== FABP2, Fatty acid-binding protein, intestinal, Homo sapiens [P12104] ==

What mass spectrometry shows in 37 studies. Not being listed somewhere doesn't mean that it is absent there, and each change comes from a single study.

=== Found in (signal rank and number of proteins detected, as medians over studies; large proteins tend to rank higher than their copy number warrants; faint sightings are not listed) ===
* jejunal enterocytes  no. 37 of 6200 (1 study)
* jejunum  no. 21 of 160 (1 study)
* small intestine epithelium  no. 52 of 890 (1 study)
* duodenum  no. 70 of 1300 (2 studies, 62 to 77)
* terminal ileum  no. 75 of 1500 (1 study)
* jejunal mucosa  no. 160 of 6400 (1 study)
* ileum  no. 200 of 3500 (1 study)
* ileal surface epithelium  no. 120 of 1100 (1 study)
* intestine  no. 270 of 2400 (2 studies, 82 to 450)
* intestinal organoid monolayers (Homo sapiens with microbial community)  no. 470 of 6300 (1 study)
* colon goblet cells  no. 960 of 6800 (1 study)
* esophagus  no. 1300 of 3400 (1 study)
* colorectal cancer organoids  no. 2000 of 6200 (1 study)
* colorectal tumor  no. 2600 of 10000 (1 study)
* ascending colon  no. 1200 of 2300 (1 study)
* colon  no. 1700 of 4400 (5 studies, 770 to 2700)
* colon mucosa  no. 1800 of 4200 (3 studies, 1400 to 2200)
* choroid plexus organoids  no. 2400 of 6300 (1 study)
* rectal cancer  no. 2000 of 4000 (1 study)
* transplanted colon organoids  no. 2400 of 4700 (1 study)
* pancreatic duct-like organoids  no. 2300 of 3900 (1 study)
* colon organoids  no. 3300 of 7500 (1 study)
* colorectal adenoma  no. 3000 of 5200 (2 studies, 2800 to 3100)
* SW1463 cells  no. 4600 of 8600 (1 study)
* kidney cortex  no. 4200 of 6200 (1 study)

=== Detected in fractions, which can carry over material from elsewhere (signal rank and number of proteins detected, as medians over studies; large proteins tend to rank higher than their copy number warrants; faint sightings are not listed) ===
* amniotic fluid, extracellular vesicles  no. 450 of 3400 (1 study)

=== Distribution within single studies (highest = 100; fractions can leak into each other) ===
* terminal ileum 100, proximal colon 1, distal colon 1

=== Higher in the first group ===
* signet ring carcinoma cells vs non-cancerous epithelial cells — laser-microdissected cells from formalin-fixed prostate tissue of a patient with signet ring cell carcinoma — quantified only in signet ring cells (n=3)
* CKD stage 5 vs healthy controls — urine of adult people — quantified only in CKD stage 5 (n=6)
* CKD stage 5 vs CKD stage 1 — urine of adult people — 4.8-fold (n=9)
* recipients 4 weeks after transplantation vs donors before transplantation — urine of people in living kidney transplantation — 2.4-fold (n=23)

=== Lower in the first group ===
* term vs second trimester gestation — extracellular vesicles isolated from human amniotic fluid — 14-fold (n=6)
* colorectal cancer tumor vs adjacent normal tissue — colon tissue from colorectal cancer patients — 2.4-fold (n=45)
* colorectal cancer vs adenoma — colorectal carcinoma tissue vs colorectal adenoma tissue — 1.8-fold (n=30)
* Barrett's esophagus vs normal esophagus — esophageal biopsies from humans — 2.6-fold (n=5)
* ulcer edge vs paired non-involved tissue — ileal biopsies from patients with Crohn's disease — 2.6-fold (n=8)